# D-alanyl carrier protein (dltC), Staphylococcus aureus

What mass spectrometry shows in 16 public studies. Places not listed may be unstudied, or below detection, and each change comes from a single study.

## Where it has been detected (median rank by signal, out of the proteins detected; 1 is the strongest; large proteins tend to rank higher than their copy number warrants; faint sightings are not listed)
- cultured cells | no. 330 of 1500 (16 studies, middle half 210 to 600)

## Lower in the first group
- Staphylococcus aureus NCTC 8325 cultures in stationary growth phase; 3.13 µM I16 vs DMSO, stationary phase: 1.7x (n=3)
- Staphylococcus aureus JE2 (MRSA) cultures grown on agar; growth on bovine serum vs growth on BHI: 3.3x (n=5)
- Staphylococcus aureus JE2 (MRSA) cultures grown on agar; growth in milk vs growth on BHI: 3.9x (n=5)